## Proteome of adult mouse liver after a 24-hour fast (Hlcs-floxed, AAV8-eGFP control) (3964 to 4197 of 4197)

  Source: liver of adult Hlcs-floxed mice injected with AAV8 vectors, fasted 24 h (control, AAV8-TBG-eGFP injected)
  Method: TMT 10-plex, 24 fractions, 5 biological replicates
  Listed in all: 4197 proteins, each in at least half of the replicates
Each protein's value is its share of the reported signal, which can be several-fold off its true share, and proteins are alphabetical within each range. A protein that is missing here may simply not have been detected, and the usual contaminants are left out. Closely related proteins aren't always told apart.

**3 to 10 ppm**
  Allograft inflammatory factor 1 (Aif1)
  aldolase 1 A retrogene 1 (Aldoart1)
  Rho GTPase-activating protein 45 (Arhgap45)
  Rho GTPase-activating protein 5 (Arhgap5)
  Asparagine synthetase [glutamine-hydrolyzing] (Asns)
  Biogenesis of lysosome-related organelles complex 1 subunit 4 (Bloc1s4)
  Caspase-9 (Casp9)
  Cyclin-dependent kinase 2 (Cdk2)
  CCAAT/enhancer-binding protein alpha (Cebpa)
  carboxylesterase 2F isoform 1 precursor (Ces2f)
  Creatine kinase M-type (Ckm)
  Beta/gamma crystallin domain-containing protein 3 (Crybg3)
  casein kinase I isoform X2 (Csnk1a1)
  Chymotrypsinogen B (Ctrb1)
  Cytochrome b5 reductase 4 (Cyb5r4)
  DNA fragmentation factor subunit alpha (Dffa)
  Dixin (Dixdc1)
  dmX-like protein 2 (Dmxl2)
  DnaJ homolog subfamily C member 17 (Dnajc17)
  Egl nine homolog 1 (Egln1)
  EPM2A-interacting protein 1 (Epm2aip1)
  Protein FAM91A1 (Fam91a1)
  rRNA 2'-O-methyltransferase fibrillarin isoform X1 (Fbl)
  formin-binding protein 1-like isoform 1 (Fnbp1l)
  Forkhead box protein K1 (Foxk1)
  Neuromodulin (Gap43)
  Glycolipid transfer protein (Gltp)
  Guanine nucleotide-binding protein subunit alpha-12 (Gna12)
  N-acetylglucosamine-1-phosphotransferase subunit gamma (Gnptg)
  Tyrosine-protein kinase HCK (Hck)
  Interferon-activable protein 211 (Ifi211)
  DNA-binding protein SMUBP-2 (Ighmbp2)
  Interferon regulatory factor 2-binding protein 2 (Irf2bp2)
  Integrin alpha-2 (Itga2)
  inositol-trisphosphate 3-kinase B isoform X1 (Itpkb)
  DNA/RNA-binding protein KIN17 (Kin)
  kelch domain-containing protein 4 (Klhdc4)
  Kynurenine--oxoglutarate transaminase 1 (Kyat1)
  Ribosomal biogenesis protein LAS1L (Las1l)
  RNA polymerase-associated protein LEO1 (Leo1)
  U6 snRNA-associated Sm-like protein LSm1 (Lsm1)
  Leucine zipper protein 1 (Luzp1)
  Core histone macro-H2A.1 (Macroh2a1)
  Microtubule-associated protein RP/EB family member 2 (Mapre2)
  myeloid cell nuclear differentiation antigen-like protein isoform X1 (Mndal)
  Protein NDRG1 (Ndrg1)
  Transcriptional repressor NF-X1 (Nfx1)
  predicted gene 5803 (NP_001159443.1)
  glycerol kinase isoform 5 (NP_001317975.1)
  methylthioribulose-1-phosphate dehydratase isoform 3 (NP_001342403.1)
  MICOS complex subunit Mic60 isoform 8 (NP_001349065.1)
  traB domain-containing protein isoform 3 (NP_001365686.1)
  calcium-binding mitochondrial carrier protein SCaMC-3 isoform 2 (NP_001365996.1)
  serine/arginine-rich splicing factor 11 isoform 4 (NP_001366460.1)
  Putative monooxygenase p33MONOX (P33monox)
  Pantothenate kinase 2, mitochondrial (Pank2)
  Beta-parvin (Parvb)
  ATP-dependent 6-phosphofructokinase, platelet type (Pfkp)
  Phosphorylase b kinase regulatory subunit alpha, liver isoform (Phka2)
  Phosphatidylinositol 4-kinase beta (Pi4kb)
  GPI-anchor transamidase component PIGS (Pigs)
  serine/threonine-protein phosphatase 2A 56 kDa regulatory subunit delta isoform isoform 2 (Ppp2r5d)
  Serine/threonine-protein kinase PRP4 homolog (Prp4k)
  Uncharacterized protein C6orf132 homolog (Q91Z58)
  Ras-related protein Rab-12 (Rab12)
  RAF proto-oncogene serine/threonine-protein kinase (Raf1)
  Probable arginine--tRNA ligase, mitochondrial (Rars2)
  RAS guanyl-releasing protein 2 (Rasgrp2)
  Ribonucleoprotein PTB-binding 1 (Raver1)
  Retinoblastoma-binding protein 5 (Rbbp5)
  Retinol dehydrogenase 10 (Rdh10)
  E3 ubiquitin-protein ligase RING1 (Ring1)
  Required for meiotic nuclear division protein 1 homolog (Rmnd1)
  E3 ubiquitin-protein ligase RNF14 (Rnf14)
  ribosomal protein S6 kinase alpha-3 isoform X1 (Rps6ka3)
  Ribosome biogenesis regulatory protein homolog (Rrs1)
  Protein S100-A16 (S100a16)
  septin-4 isoform X1 (Septin4)
  14-3-3 protein sigma (Sfn)
  endophilin-B2 isoform 4 (Sh3glb2)
  Sigma non-opioid intracellular receptor 1 (Sigmar1)
  NAD-dependent protein deacetylase sirtuin-3 (Sirt3)
  SWI/SNF-related matrix-associated actin-dependent regulator of chromatin subfamily E member 1 (Smarce1)
  Spermine synthase (Sms)
  SNW domain-containing protein 1 (Snw1)
  sorbin and SH3 domain-containing protein 2 isoform X7 (Sorbs2)
  Vinexin (Sorbs3)
  signal transducer and activator of transcription 5A isoform 2 (Stat5a)
  Tax1-binding protein 3 (Tax1bp3)
  Trafficking protein particle complex subunit 4 (Trappc4)
  Tubulin beta-6 chain (Tubb6)
  Speckle targeted PIP5K1A-regulated poly(A) polymerase (Tut1)
  Ubiquitin-associated protein 1 (Ubap1)
  Vesicle-associated membrane protein 3 (Vamp3)
  rab GTPase-activating protein 1-like isoform X1 (XP_006496938.1)
  cell adhesion molecule 3 isoform X1 (XP_006497123.3)
  guanine nucleotide exchange factor VAV2 isoform X1 (XP_006497917.1)
  inositol 1,4,5-trisphosphate receptor type 1 isoform X1 (XP_006505686.1)
  sideroflexin-5 isoform X1 (XP_006506879.1)
  disks large homolog 2 isoform X1 (XP_006507830.1)
  unconventional myosin-IXb isoform X1 (XP_006509629.1)
  cyclin-dependent kinase 13 isoform X1 (XP_006516829.1)
  elongation factor 1-delta isoform X4 (XP_006521328.2)
  BTB/POZ domain-containing protein KCTD17 isoform X1 (XP_006521523.3)
  kalirin isoform X8 (XP_006522427.1)
  metastasis-associated protein MTA3 isoform X4 (XP_006523574.1)
  scaffold attachment factor B2 isoform X1 (XP_006524220.1)
  agrin isoform X1 (XP_006538554.1)
  protein transport protein Sec31A isoform X4 (XP_011247855.1)
  transcriptional repressor p66 alpha isoform X1 (XP_017168203.1)
  ubiquitin-conjugating enzyme E2 E2 isoform X1 (XP_017171445.1)
  vesicle-associated membrane protein-associated protein A isoform X1 (XP_017172989.1)
  2-hydroxyacyl-CoA lyase 2 isoform X1 (XP_030100875.1)
  rab11 family-interacting protein 1 isoform X1 (XP_036010246.1)
  dipeptidyl peptidase 3 isoform X1 (XP_036017612.1)
  sodium/hydrogen exchanger 6 isoform X2 (XP_036017816.1)
  A-kinase anchor protein 17A isoform X1 (XP_036018045.1)
  3'-5' RNA helicase YTHDC2 (Ythdc2)
  Zinc finger protein 219 (Znf219)

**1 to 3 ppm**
  Fc fragment of IgG binding protein-like precursor (9530053A07Rik)
  Protein argonaute-2 (Ago2)
  E3 ubiquitin-protein ligase AMFR (Amfr)
  Rho GTPase-activating protein 6 (Arhgap6)
  Bcl2-associated agonist of cell death (Bad)
  Bone morphogenetic protein 1 (Bmp1)
  cyclin-dependent kinase 17 isoform X1 (Cdk17)
  Chromodomain-helicase-DNA-binding protein 1 (Chd1)
  Conserved oligomeric Golgi complex subunit 5 (Cog5)
  COMM domain-containing protein 8 (Commd8)
  cytochrome P450, family 2, subfamily c, polypeptide 69 precursor (Cyp2c69)
  cytochrome P450, family 4, subfamily f, polypeptide 17 isoform X1 (Cyp4f17)
  Derlin-2 (Derl2)
  DIS3-like exonuclease 1 (Dis3l)
  Disks large homolog 1 (Dlg1)
  Endomucin (Emcn)
  ADP-ribosylation factor-binding protein GGA2 (Gga2)
  Guanine nucleotide-binding protein G(I)/G(S)/G(T) subunit beta-1 (Gnb1)
  heterogeneous nuclear ribonucleoprotein H isoform X1 (Hnrnph1)
  Laminin subunit alpha-4 (Lama4)
  Inner nuclear membrane protein Man1 (Lemd3)
  Leukemia inhibitory factor receptor (Lifr)
  Serine/threonine-protein kinase LMTK2 (Lmtk2)
  N-alpha-acetyltransferase 11-like (LOC110284875)
  U6 snRNA-associated Sm-like protein LSm8 (Lsm8)
  microtubule-associated protein RP/EB family member 3 isoform X2 (Mapre3)
  MTOR-associated protein MEAK7 (Meak7)
  Vacuolar fusion protein MON1 homolog A (Mon1a)
  Mitochondrial fission regulator 1-like (Mtfr1l)
  Ephexin-1 (Ngef)
  R3H and coiled-coil domain-containing protein 1 isoform a precursor (NP_001288580.1)
  kinesin light chain 2 isoform 2 (NP_001356291.1)
  kinesin-like protein KIF2A isoform 5 (NP_001365866.1)
  Protein OS-9 (Os9)
  Oxysterol-binding protein-related protein 2 (Osbpl2)
  Pre-mRNA-splicing factor 38B (Prpf38b)
  Coiled-coil domain-containing protein R3HCC1L (R3hcc1l)
  R3H domain-containing protein 1 (R3hdm1)
  RNA-binding protein 10 (Rbm10)
  Mitochondrial Rho GTPase 2 (Rhot2)
  guanine nucleotide exchange factor subunit RIC1 (Ric1)
  Protein transport protein Sec24A (Sec24a)
  Thioredoxin reductase-like selenoprotein T (Selenot)
  Thiamine transporter 1 (Slc19a2)
  Mitochondrial nicotinamide adenine dinucleotide transporter SLC25A51 (Slc25a51)
  Nonsense-mediated mRNA decay factor SMG9 (Smg9)
  E3 ubiquitin-protein ligase SMURF2 (Smurf2)
  Signal transducer and activator of transcription 5B (Stat5b)
  stromal interaction molecule 2 isoform 1 precursor (Stim2)
  FACT complex subunit SPT16 (Supt16h)
  TBC1 domain family member 5 isoform a (Tbc1d5)
  Mitochondrial import inner membrane translocase subunit Tim17-B (Timm17b)
  protein O-mannosyl-transferase TMTC3 isoform X1 (Tmtc3)
  TRAF-type zinc finger domain-containing protein 1 (Trafd1)
  Tubulin alpha-1A chain (Tuba1a)
  Ubiquitin-ribosomal protein eL40 fusion protein (Uba52)
  Ubiquitin carboxyl-terminal hydrolase isozyme L5 (Uchl5)
  Vesicle-associated membrane protein 2 (Vamp2)
  kinesin-associated protein 3 isoform X1 (XP_006496742.1)
  AP-4 complex subunit epsilon-1 isoform X1 (XP_006498611.1)
  transcriptional coactivator YAP1 isoform X1 (XP_006509915.1)
  probable E3 ubiquitin-protein ligase HERC1 isoform X1 (XP_006511166.1)
  ensconsin isoform X1 (XP_006512640.1)
  myotubularin-related protein 3 isoform X1 (XP_006514908.1)
  mitogen-activated protein kinase kinase kinase kinase 5 isoform X1 (XP_006516117.1)
  N-alpha-acetyltransferase 30 isoform X1 (XP_006519605.1)
  histone acetyltransferase p300 isoform X1 (XP_006521152.1)
  glycerol kinase isoform X3 (XP_006527896.1)
  C-type mannose receptor 2 isoform X1 (XP_006532469.1)
  inositol polyphosphate 5-phosphatase K isoform X1 (XP_006532570.1)
  TOM1-like protein 2 isoform X1 (XP_006532924.1)
  XIAP-associated factor 1 isoform X1 (XP_006533630.1)
  5-phosphohydroxy-L-lysine phospho-lyase isoform X1 (XP_006534386.1)
  liprin-beta-1 isoform X1 (XP_011239926.1)
  ubiquitin carboxyl-terminal hydrolase MINDY-2 isoform X1 (XP_011241034.1)
  AN1-type zinc finger protein 1 isoform X1 (XP_011246448.1)
  protein capicua homolog isoform X2 (XP_011248998.1)
  zinc finger FYVE domain-containing protein 26 isoform X1 (XP_017170500.1)
  transcriptional repressor CTCF isoform X1 (XP_030099140.1)
  glutathione S-transferase P-like isoform X1 (XP_030106733.1)
  protein tweety homolog 3 isoform X1 (XP_030110765.1)
  rho guanine nucleotide exchange factor 7 isoform X7 (XP_036010064.1)
  sorbin and SH3 domain-containing protein 1 isoform X5 (XP_036017365.1)
  Zinc finger and BTB domain-containing protein 7B (Zbtb7b)

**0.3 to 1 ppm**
  ATP-dependent translocase ABCB1 (Abcb1b)
  Cyclin-dependent kinase inhibitor 1B (Cdkn1b)
  CTTNBP2 N-terminal-like protein (Cttnbp2nl)
  EF-hand domain-containing protein D1 (Efhd1)
  General transcription factor 3C polypeptide 1 (Gtf3c1)
  predicted gene 12260 (H3f4)
  HEAT repeat-containing protein 6 (Heatr6)
  Lysozyme C-1 (Lyz1)
  Phosphatidylinositol-3,5-bisphosphate 3-phosphatase MTMR6 (Mtmr6)
  Phosphatidylinositol-3-phosphate phosphatase MTMR7 (Mtmr7)
  Nuclear factor 1 B-type (Nfib)
  tight junction protein ZO-3 isoform 1 (NP_001269025.1)
  Glucocorticoid receptor (Nr3c1)
  Optic atrophy 3 protein homolog (Opa3)
  oxysterol-binding protein-related protein 11 (Osbpl11)
  Ran-binding protein 10 (Ranbp10)
  sterile alpha motif domain-containing protein 9-like (Samd9l)
  serine proteinase inhibitor member 6C (Serpinb6c)
  SH2B adapter protein 1 (Sh2b1)
  Protein phosphatase Slingshot homolog 3 (Ssh3)
  Threonine--tRNA ligase 2, cytoplasmic (Tars3)
  UDP glycosyltransferase 1 family, polypeptide A10 precursor (Ugt1a10)
  THO complex subunit 5 homolog isoform X1 (XP_006514511.2)
  nuclear factor NF-kappa-B p100 subunit isoform X1 (XP_006526806.1)
  protein phosphatase 1 regulatory subunit 12C isoform X1 (XP_006539830.1)
  spectrin beta chain, non-erythrocytic 4 isoform X1 (XP_006540500.1)
  ubiquitin-conjugating enzyme E2 L3-like (XP_036010320.1)
  S-formylglutathione hydrolase-like (XP_036014856.1)

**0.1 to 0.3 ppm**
  Serine/threonine-protein kinase VRK3 (Vrk3)
  ubiquitin carboxyl-terminal hydrolase isozyme L3 isoform X1 (XP_006519309.1)
  AT-rich interactive domain-containing protein 1A isoform X1 (XP_006539388.1)